Title: Proteins in a sarkosyl-insoluble filament extract from human cortex in FTLD-TDP type C (1 to 230 of 1841)

Frontotemporal lobar degeneration with TDP-43 inclusions (FTLD-TDP) type C is a common sporadic form of frontotemporal dementia, usually presenting as semantic-variant primary progressive aphasia. Amyloid filaments were enriched from post-mortem cortex by sarkosyl extraction and treated with pronase to strip exposed proteins. The pellet was then dissolved in hexafluoroisopropanol and digested with chymotrypsin, not trypsin. In this disease the filaments are built from TDP-43 together with an N-terminal fragment of annexin A11.

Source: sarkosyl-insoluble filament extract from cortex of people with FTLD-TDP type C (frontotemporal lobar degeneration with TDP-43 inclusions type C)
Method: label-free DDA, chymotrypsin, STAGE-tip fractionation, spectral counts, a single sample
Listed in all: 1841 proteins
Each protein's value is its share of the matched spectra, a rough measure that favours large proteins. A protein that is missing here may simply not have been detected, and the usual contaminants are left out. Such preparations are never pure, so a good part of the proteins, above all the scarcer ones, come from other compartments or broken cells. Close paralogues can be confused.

CNP – 2',3'-cyclic-nucleotide 3'-phosphodiesterase	16000 ppm, known location: membrane and melanosome
CAMK2A – Calcium/calmodulin-dependent protein kinase type II subunit alpha	15000 ppm, known location: synapse and postsynaptic density
STXBP1 – Syntaxin-binding protein 1	12000 ppm, known location: cytoplasm and cytosol
SEPTIN11 – Septin-11	11000 ppm, known location: cytoplasm and cytoskeleton
HNRNPA2B1 – Heterogeneous nuclear ribonucleoproteins A2/B1	11000 ppm, known location: nucleus and nucleoplasm
FTH1 – Ferritin heavy chain	10000 ppm, known location: cytoplasm and lysosome
CAMK2B – Calcium/calmodulin-dependent protein kinase type II subunit beta	9900 ppm, known location: cytoplasm and cytoskeleton
AP2A1 – AP-2 complex subunit alpha-1	8800 ppm, known location: cell membrane and membrane
TUFM – Elongation factor Tu, mitochondrial	7900 ppm, known location: mitochondrion
DYNC1H1 – Cytoplasmic dynein 1 heavy chain 1	6900 ppm, known location: cytoplasm and cytoskeleton
TUBA1B – Tubulin alpha-1B chain	6500 ppm, known location: cytoplasm and cytoskeleton
HSD17B4 – Peroxisomal multifunctional enzyme type 2	6400 ppm, known location: peroxisome
HSD17B12 – Very-long-chain 3-oxoacyl-CoA reductase	5700 ppm, known location: endoplasmic reticulum
MYH9 – Myosin-9	5600 ppm, known location: cytoplasm and cytoskeleton
GAPDH – Glyceraldehyde-3-phosphate dehydrogenase	5400 ppm, known location: cytoplasm and cytosol
DHX9 – ATP-dependent RNA helicase A	5400 ppm, known location: nucleus and nucleoplasm
SEPTIN8 – Septin-8	5300 ppm, known location: cytoplasm and cytoskeleton
PC – Pyruvate carboxylase, mitochondrial	5200 ppm, known location: mitochondrion
HNRNPH1 – Heterogeneous nuclear ribonucleoprotein H	5200 ppm, known location: nucleus and nucleoplasm
GNB1 – Guanine nucleotide-binding protein G(I)/G(S)/G(T) subunit beta-1	5000 ppm
CKB – Creatine kinase B-type	5000 ppm, known location: cytoplasm and cytosol
SLC25A3 – Solute carrier family 25 member 3	4800 ppm, known location: mitochondrion
SLC25A5 – ADP/ATP translocase 2	4700 ppm, known location: mitochondrion and membrane
TUBB4A – Tubulin beta-4A chain	4600 ppm, known location: cytoplasm and cytoskeleton
PLP1 – Myelin proteolipid protein	4600 ppm, known location: cell membrane and myelin membrane
INA – Alpha-internexin	4500 ppm
DPYSL2 – Dihydropyrimidinase-related protein 2	4400 ppm, known location: cytoplasm and cytosol
ALDH6A1 – Methylmalonate-semialdehyde/malonate-semialdehyde dehydrogenase [acylating], mitochondrial	4400 ppm, known location: mitochondrion
AP2A2 – AP-2 complex subunit alpha-2	4200 ppm, known location: cell membrane and membrane
ATP5F1C – ATP synthase F(1) complex subunit gamma, mitochondrial	4200 ppm, known location: mitochondrion
ACTB – Actin, cytoplasmic 1	4200 ppm, known location: cytoplasm and cytoskeleton
GDAP1 – Ganglioside-induced differentiation-associated protein 1	4100 ppm, known location: mitochondrion and cytoplasm
H1-4 – Histone H1.4	4000 ppm, known location: nucleus and chromosome
NEFL – Neurofilament light polypeptide	3900 ppm, known location: cell projection and axon
HNRNPA3 – Heterogeneous nuclear ribonucleoprotein A3	3900 ppm, known location: nucleus
PLEC – Plectin	3700 ppm, known location: cytoplasm and cytoskeleton
PRKDC – DNA-dependent protein kinase catalytic subunit	3700 ppm, known location: nucleus and nucleolus
ATP5F1A – ATP synthase F(1) complex subunit alpha, mitochondrial	3600 ppm, known location: mitochondrion and cell membrane
ACOT8 – Acyl-coenzyme A thioesterase 8	3600 ppm, known location: peroxisome
FSCN1 – Fascin	3600 ppm, known location: cytoplasm and cytosol
HNRNPU – Heterogeneous nuclear ribonucleoprotein U	3600 ppm, known location: nucleus and chromosome
ABHD16A – Phosphatidylserine lipase ABHD16A	3500 ppm, known location: membrane
HNRNPA1 – Heterogeneous nuclear ribonucleoprotein A1	3500 ppm, known location: nucleus and cytoplasm
SCP2 – Sterol carrier protein 2	3500 ppm, known location: peroxisome and cytoplasm
MYH10 – Myosin-10	3500 ppm, known location: cell projection and lamellipodium
CHDH – Choline dehydrogenase, mitochondrial	3400 ppm, known location: mitochondrion
GFAP – Glial fibrillary acidic protein	3400 ppm, known location: cytoplasm
MATR3 – Matrin-3	3400 ppm, known location: nucleus
FTL – Ferritin light chain	3400 ppm, known location: cytoplasmic vesicle and autophagosome
H4C1 – Histone H4	3300 ppm, known location: nucleus and chromosome
ANK2 – Ankyrin-2	3100 ppm, known location: cytoplasm and cytoskeleton
RTN4 – Reticulon-4	3100 ppm, known location: endoplasmic reticulum and cell membrane
RBM14 – RNA-binding protein 14	3100 ppm, known location: nucleus and nucleolus
SPTAN1 – Spectrin alpha chain, non-erythrocytic 1	3000 ppm, known location: cytoplasm and cytoskeleton
SEPTIN6 – Septin-6	3000 ppm, known location: cytoplasm and cytoskeleton
NEFM – Neurofilament medium polypeptide	2900 ppm, known location: cytoplasm and cytoskeleton
DDX1 – ATP-dependent RNA helicase DDX1	2800 ppm, known location: nucleus and cytoplasm
WDR1 – WD repeat-containing protein 1	2700 ppm, known location: cytoplasm and cytoskeleton
CLTC – Clathrin heavy chain 1	2600 ppm, known location: cytoplasmic vesicle membrane and membrane
SUCLG1 – Succinate--CoA ligase [ADP/GDP-forming] subunit alpha, mitochondrial	2600 ppm, known location: mitochondrion
H1-0 – Histone H1.0	2500 ppm, known location: nucleus and chromosome
HADHA – Trifunctional enzyme subunit alpha, mitochondrial	2500 ppm, known location: mitochondrion
NSF – Vesicle-fusing ATPase	2500 ppm, known location: cytoplasm
GNB2 – Guanine nucleotide-binding protein G(I)/G(S)/G(T) subunit beta-2	2500 ppm, known location: cytoplasm and perinuclear region
PKM – Pyruvate kinase PKM	2500 ppm, known location: cytoplasm and nucleus
OGDH – 2-oxoglutarate dehydrogenase complex component E1	2500 ppm, known location: mitochondrion and nucleus
HSP90AA1 – Heat shock protein HSP 90-alpha	2400 ppm, known location: nucleus and cytoplasm
RYR2 – Ryanodine receptor 2	2400 ppm, known location: sarcoplasmic reticulum membrane
GLUD1 – Glutamate dehydrogenase 1, mitochondrial	2400 ppm, known location: mitochondrion and endoplasmic reticulum
FASN – Fatty acid synthase	2400 ppm, known location: cytoplasm and melanosome
MOBP – Myelin-associated oligodendrocyte basic protein	2400 ppm, known location: cytoplasm and perinuclear region
ACO2 – Aconitate hydratase, mitochondrial	2400 ppm, known location: mitochondrion
DNM1 – Dynamin-1	2300 ppm, known location: cell membrane and membrane
PRKCB – Protein kinase C beta type	2300 ppm, known location: cytoplasm and nucleus
PRKCG – Protein kinase C gamma type	2300 ppm, known location: cytoplasm and perinuclear region
SLC25A11 – Mitochondrial 2-oxoglutarate/malate carrier protein	2200 ppm, known location: mitochondrion
CAMK2G – Calcium/calmodulin-dependent protein kinase type II subunit gamma	2200 ppm, known location: sarcoplasmic reticulum membrane
HNRNPH3 – Heterogeneous nuclear ribonucleoprotein H3	2200 ppm, known location: nucleus
SARDH – Sarcosine dehydrogenase, mitochondrial	2200 ppm, known location: mitochondrion
SEPTIN7 – Septin-7	2200 ppm, known location: cytoplasm and chromosome
ATP6V1D – V-type proton ATPase subunit D	2200 ppm, known location: membrane and cytoplasmic vesicle
HNRNPM – Heterogeneous nuclear ribonucleoprotein M	2200 ppm, known location: nucleus and nucleolus
LARS2 – Leucine--tRNA ligase, mitochondrial	2100 ppm, known location: mitochondrion
SLC25A4 – ADP/ATP translocase 1	2100 ppm, known location: mitochondrion and membrane
GJA1 – Gap junction alpha-1 protein	2100 ppm, known location: cell membrane and cell junction
HNRNPA0 – Heterogeneous nuclear ribonucleoprotein A0	2100 ppm, known location: nucleus
RPL7A – Large ribosomal subunit protein eL8	2100 ppm, known location: cytoplasm
VDAC3 – Non-selective voltage-gated ion channel VDAC3	2100 ppm, known location: mitochondrion and membrane
PYGB – Glycogen phosphorylase, brain form	2100 ppm
GLS – Glutaminase kidney isoform, mitochondrial	2000 ppm, known location: mitochondrion and cytoplasm
VDAC1 – Non-selective voltage-gated ion channel VDAC1	2000 ppm, known location: mitochondrion and cell membrane
DDX17 – Probable ATP-dependent RNA helicase DDX17	2000 ppm, known location: nucleus and nucleolus
GSTK1 – Glutathione S-transferase kappa 1	2000 ppm, known location: peroxisome
ERC2 – ERC protein 2	2000 ppm, known location: cytoplasm and synapse
SMC3 – Structural maintenance of chromosomes protein 3	1900 ppm, known location: nucleus and chromosome
TARDBP – TAR DNA-binding protein 43	1900 ppm, known location: nucleus and cytoplasm
NNT – NAD(P) transhydrogenase, mitochondrial	1900 ppm, known location: mitochondrion
EEF1A1 – Elongation factor 1-alpha 1	1900 ppm, known location: cytoplasm and nucleus
MCCC1 – Methylcrotonoyl-CoA carboxylase subunit alpha, mitochondrial	1900 ppm, known location: mitochondrion
GSN – Gelsolin	1900 ppm, known location: cytoplasm and cytoskeleton
SUCLA2 – Succinate--CoA ligase [ADP-forming] subunit beta, mitochondrial	1900 ppm, known location: mitochondrion
CYFIP2 – Cytoplasmic FMR1-interacting protein 2	1800 ppm, known location: cytoplasm and nucleus
MBP – Myelin basic protein	1800 ppm, known location: myelin membrane and nucleus
DDX5 – Probable ATP-dependent RNA helicase DDX5	1800 ppm, known location: nucleus and nucleolus
YWHAG – 14-3-3 protein gamma	1800 ppm, known location: cytoplasm and cytosol
ATP6V0A1 – V-type proton ATPase 116 kDa subunit a 1	1800 ppm, known location: cytoplasmic vesicle and clathrin-coated vesicle membrane
HADHB – Trifunctional enzyme subunit beta, mitochondrial	1800 ppm, known location: mitochondrion and endoplasmic reticulum
AP2B1 – AP-2 complex subunit beta	1800 ppm, known location: cell membrane and membrane
ADAR – Double-stranded RNA-specific adenosine deaminase	1800 ppm, known location: cytoplasm and nucleus
ARL6IP5 – PRA1 family protein 3	1700 ppm, known location: endoplasmic reticulum and cell membrane
HNRNPUL2 – Heterogeneous nuclear ribonucleoprotein U-like protein 2	1700 ppm, known location: nucleus
DLG4 – Disks large homolog 4	1700 ppm, known location: cell membrane and postsynaptic density
SV2A – Synaptic vesicle glycoprotein 2A	1700 ppm, known location: presynapse and cytoplasmic vesicle
HSPA12A – Heat shock 70 kDa protein 12A	1700 ppm, known location: cytoplasm and nucleus
CKAP5 – Cytoskeleton-associated protein 5	1700 ppm, known location: cytoplasm and cytoskeleton
HSP90AB1 – Heat shock protein HSP 90-beta	1700 ppm, known location: cytoplasm and melanosome
PTBP2 – Polypyrimidine tract-binding protein 2	1700 ppm, known location: nucleus
AGPS – Alkyldihydroxyacetonephosphate synthase, peroxisomal	1700 ppm, known location: peroxisome
APP – Amyloid-beta precursor protein	1700 ppm, known location: cell membrane and membrane
HNRNPH2 – Heterogeneous nuclear ribonucleoprotein H2	1700 ppm, known location: nucleus and nucleoplasm
NCKAP1 – Nck-associated protein 1	1600 ppm, known location: cell membrane and cell projection
EPB41L1 – Band 4.1-like protein 1	1600 ppm, known location: cytoplasm and cytoskeleton
HNRNPD – Heterogeneous nuclear ribonucleoprotein D0	1600 ppm, known location: nucleus and cytoplasm
TRAP1 – Heat shock protein 75 kDa, mitochondrial	1600 ppm, known location: mitochondrion
SPTBN1 – Spectrin beta chain, non-erythrocytic 1	1600 ppm, known location: cytoplasm and cytoskeleton
IQSEC2 – IQ motif and SEC7 domain-containing protein 2	1600 ppm, known location: cytoplasm
QDPR – Dihydropteridine reductase	1600 ppm
IDH2 – Isocitrate dehydrogenase [NADP], mitochondrial	1600 ppm, known location: mitochondrion
PLCB1 – 1-phosphatidylinositol 4,5-bisphosphate phosphodiesterase beta-1	1500 ppm, known location: nucleus and cytoplasm
KIF21A – Kinesin-like protein KIF21A	1500 ppm, known location: cytoplasm and cytoskeleton
RAB3A – Ras-related protein Rab-3A	1500 ppm, known location: cytoplasm and cytosol
SKIC3 – Superkiller complex protein 3	1500 ppm, known location: cytoplasm and nucleus
SLC25A6 – ADP/ATP translocase 3	1500 ppm, known location: mitochondrion and membrane
CBR1 – Carbonyl reductase [NADPH] 1	1500 ppm, known location: cytoplasm
DLD – Dihydrolipoyl dehydrogenase, mitochondrial	1500 ppm, known location: mitochondrion and nucleus
RTN3 – Reticulon-3	1500 ppm, known location: endoplasmic reticulum and Golgi
RBM12B – RNA-binding protein 12B	1500 ppm
ENDOD1 – Endonuclease domain-containing 1 protein	1500 ppm, known location: secreted
RPS27A – Ubiquitin-ribosomal protein eS31 fusion protein	1500 ppm, known location: cytoplasm and nucleus
FGA – Fibrinogen alpha chain	1500 ppm, known location: secreted
TOP1 – DNA topoisomerase 1	1500 ppm, known location: nucleus and nucleolus
HK1 – Hexokinase-1	1500 ppm, known location: mitochondrion and cytoplasm
PLEKHB1 – Pleckstrin homology domain-containing family B member 1	1500 ppm, known location: membrane and cytoplasm
PFKP – ATP-dependent 6-phosphofructokinase, platelet type	1500 ppm, known location: cytoplasm
XRCC6 – X-ray repair cross-complementing protein 6	1400 ppm, known location: nucleus and chromosome
XRCC5 – X-ray repair cross-complementing protein 5	1400 ppm, known location: nucleus and nucleolus
SLC25A12 – Electrogenic aspartate/glutamate antiporter SLC25A12, mitochondrial	1400 ppm, known location: mitochondrion
MYH11 – Myosin-11	1400 ppm, known location: melanosome
CAVIN1 – Caveolae-associated protein 1	1400 ppm, known location: membrane and caveola
MACROH2A1 – Core histone macro-H2A.1	1400 ppm, known location: nucleus and chromosome
AP3B2 – AP-3 complex subunit beta-2	1400 ppm, known location: cytoplasmic vesicle and clathrin-coated vesicle membrane
LRPPRC – Leucine-rich PPR motif-containing protein, mitochondrial	1400 ppm, known location: mitochondrion and nucleus
YLPM1 – YLP motif-containing protein 1	1400 ppm, known location: nucleus
GPI – Glucose-6-phosphate isomerase	1400 ppm, known location: cytoplasm and secreted
GNAO1 – Guanine nucleotide-binding protein G(o) subunit alpha	1400 ppm, known location: cell membrane and membrane
DCTN1 – Dynactin subunit 1	1400 ppm, known location: cytoplasm and cytoskeleton
FGB – Fibrinogen beta chain	1300 ppm, known location: secreted
RAN – GTP-binding nuclear protein Ran	1300 ppm, known location: nucleus and cytoplasm
RPL14 – Large ribosomal subunit protein eL14	1300 ppm, known location: cytoplasm
WDR37 – WD repeat-containing protein 37	1300 ppm, known location: cytoplasm and nucleus
NONO – Non-POU domain-containing octamer-binding protein	1300 ppm, known location: nucleus and nucleolus
PTGR3 – Prostaglandin reductase 3	1300 ppm, known location: peroxisome
OGDHL – 2-oxoglutarate dehydrogenase-like, mitochondrial	1300 ppm, known location: mitochondrion
FLOT1 – Flotillin-1	1300 ppm, known location: cell membrane and endosome
ATP1A3 – Sodium/potassium-transporting ATPase subunit alpha-3	1300 ppm, known location: cell membrane
GNPAT – Dihydroxyacetone phosphate acyltransferase	1300 ppm, known location: peroxisome
HNRNPK – Heterogeneous nuclear ribonucleoprotein K	1300 ppm, known location: cytoplasm and nucleus
VDAC2 – Non-selective voltage-gated ion channel VDAC2	1300 ppm, known location: mitochondrion and membrane
CRYAB – Alpha-crystallin B chain	1300 ppm, known location: cytoplasm and nucleus
MGST3 – Glutathione S-transferase 3, mitochondrial	1200 ppm, known location: mitochondrion
APOOL – MICOS complex subunit MIC27	1200 ppm, known location: mitochondrion
LONP1 – Lon protease homolog, mitochondrial	1200 ppm, known location: mitochondrion
CRAT – Carnitine O-acetyltransferase	1200 ppm, known location: endoplasmic reticulum and peroxisome
SYN1 – Synapsin-1	1200 ppm, known location: synapse and Golgi
GDI1 – Rab GDP dissociation inhibitor alpha	1200 ppm, known location: cytoplasm and Golgi
AP3D1 – AP-3 complex subunit delta-1	1200 ppm, known location: cytoplasm and Golgi
HNRNPR – Heterogeneous nuclear ribonucleoprotein R	1200 ppm, known location: nucleus and microsome
H3-3A – Histone H3.3	1200 ppm, known location: nucleus and chromosome
ATP5F1B – ATP synthase F(1) complex subunit beta, mitochondrial	1200 ppm, known location: mitochondrion
RAC1 – Ras-related C3 botulinum toxin substrate 1	1200 ppm, known location: cell membrane and melanosome
CFL1 – Cofilin-1	1200 ppm, known location: nucleus and cytoplasm
HNRNPUL1 – Heterogeneous nuclear ribonucleoprotein U-like protein 1	1200 ppm, known location: nucleus
ACSS1 – Acetyl-coenzyme A synthetase 2-like, mitochondrial	1200 ppm, known location: mitochondrion
IGSF8 – Immunoglobulin superfamily member 8	1200 ppm, known location: cell membrane
OXCT1 – Succinyl-CoA:3-ketoacid coenzyme A transferase 1, mitochondrial	1200 ppm, known location: mitochondrion
NDUFA9 – NADH dehydrogenase [ubiquinone] 1 alpha subcomplex subunit 9, mitochondrial	1200 ppm, known location: mitochondrion
PGAM1 – Phosphoglycerate mutase 1	1100 ppm
CAMK2D – Calcium/calmodulin-dependent protein kinase type II subunit delta	1100 ppm, known location: cell membrane and sarcolemma
PCLO – Protein piccolo	1100 ppm, known location: presynaptic active zone
HSPA2 – Heat shock-related 70 kDa protein 2	1100 ppm, known location: cytoplasm and cytoskeleton
HNRNPLL – Heterogeneous nuclear ribonucleoprotein L-like	1100 ppm
EPHX1 – Epoxide hydrolase 1	1100 ppm, known location: microsome membrane and endoplasmic reticulum
ABR – Active breakpoint cluster region-related protein	1100 ppm, known location: cell projection and dendritic spine
MFN2 – Mitofusin-2	1100 ppm, known location: mitochondrion
CORO1A – Coronin-1A	1100 ppm, known location: cytoplasm and cytoskeleton
HNRNPDL – Heterogeneous nuclear ribonucleoprotein D-like	1100 ppm, known location: nucleus and cytoplasm
MDH1 – Malate dehydrogenase, cytoplasmic	1100 ppm, known location: cytoplasm and cytosol
SYNGAP1 – Ras/Rap GTPase-activating protein SynGAP	1100 ppm
SMC1A – Structural maintenance of chromosomes protein 1A	1100 ppm, known location: nucleus and chromosome
IARS2 – Isoleucine--tRNA ligase, mitochondrial	1100 ppm, known location: mitochondrion
MT-ATP6 – ATP synthase F(0) complex subunit a	1100 ppm, known location: mitochondrion
RPL27 – Large ribosomal subunit protein eL27	1100 ppm, known location: cytoplasm and cytosol
PDHA1 – Pyruvate dehydrogenase E1 component subunit alpha, somatic form, mitochondrial	1100 ppm, known location: mitochondrion
PAFAH1B1 – Platelet-activating factor acetylhydrolase IB subunit beta	1100 ppm, known location: cytoplasm and cytoskeleton
HNRNPF – Heterogeneous nuclear ribonucleoprotein F	1100 ppm, known location: nucleus and nucleoplasm
TGM2 – Protein-glutamine gamma-glutamyltransferase 2	1100 ppm, known location: cytoplasm and cytosol
CELF2 – CUGBP Elav-like family member 2	1100 ppm, known location: nucleus and cytoplasm
USP5 – Ubiquitin carboxyl-terminal hydrolase 5	1100 ppm, known location: cytoplasm and stress granule
HNRNPL – Heterogeneous nuclear ribonucleoprotein L	1100 ppm, known location: nucleus and nucleoplasm
UCHL1 – Ubiquitin carboxyl-terminal hydrolase isozyme L1	1100 ppm, known location: cytoplasm and endoplasmic reticulum
KHDRBS1 – KH domain-containing, RNA-binding, signal transduction-associated protein 1	1100 ppm, known location: nucleus and cytoplasm
AP2M1 – AP-2 complex subunit mu	1100 ppm, known location: cell membrane and membrane
KDELR1 – ER lumen protein-retaining receptor 1	1100 ppm, known location: Golgi and cytoplasmic vesicle
SV2B – Synaptic vesicle glycoprotein 2B	1100 ppm, known location: cytoplasmic vesicle and secretory vesicle
AP1G1 – AP-1 complex subunit gamma-1	1000 ppm, known location: Golgi and cytoplasmic vesicle
APOE – Apolipoprotein E	1000 ppm, known location: secreted and extracellular space
CROT – Peroxisomal carnitine O-octanoyltransferase	1000 ppm, known location: peroxisome
YWHAZ – 14-3-3 protein zeta/delta	1000 ppm, known location: cytoplasm and melanosome
TXNRD2 – Thioredoxin reductase 2, mitochondrial	1000 ppm, known location: mitochondrion
ANK3 – Ankyrin-3	1000 ppm, known location: cytoplasm and cytoskeleton
PHB2 – Prohibitin-2	1000 ppm, known location: mitochondrion and cytoplasm
UQCRC2 – Cytochrome b-c1 complex subunit 2, mitochondrial	1000 ppm, known location: mitochondrion
RAB1A – Ras-related protein Rab-1A	1000 ppm, known location: Golgi and endoplasmic reticulum
MYO5A – Unconventional myosin-Va	1000 ppm
DECR2 – Peroxisomal 2,4-dienoyl-CoA reductase [(3E)-enoyl-CoA-producing]	1000 ppm, known location: peroxisome
FGG – Fibrinogen gamma chain	1000 ppm, known location: secreted
CIT – Citron Rho-interacting kinase	1000 ppm, known location: cytoplasm
RPS13 – Small ribosomal subunit protein uS15	1000 ppm, known location: cytoplasm and nucleus
ATP2B4 – Plasma membrane calcium-transporting ATPase 4	970 ppm, known location: cell membrane and cell projection
SDHC – Succinate dehydrogenase cytochrome b560 subunit, mitochondrial	970 ppm, known location: mitochondrion

Many of the top proteins are RNA-binding proteins that readily aggregate or co-sediment, including HNRNPA2B1, HNRNPA1, HNRNPA3, HNRNPH1, HNRNPU and matrin-3. Myelin (CNP, PLP1), neurofilament (INA, NEFL), astrocytic (GFAP) and mitochondrial proteins are also prominent. This is a crude insoluble fraction that carries much ordinary brain material alongside the filaments, so rank here does not indicate filament membership. Values are each protein's share of the spectral counts in a single extract, not amounts.